ANXA1 – Annexin, Cavia porcellus

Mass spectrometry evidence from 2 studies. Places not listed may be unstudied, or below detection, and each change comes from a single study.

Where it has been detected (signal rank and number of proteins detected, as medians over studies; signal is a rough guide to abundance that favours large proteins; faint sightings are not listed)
* sclera [rank 110 of 6100 (1 study)]
* choroid [rank 340 of 6700 (1 study)]
* retina [rank 3700 of 6600 (1 study)]

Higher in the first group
* left ventricle free wall of guinea pig hearts | aortic constriction plus isoproterenol heart failure vs sham control | 1.4× (n=4)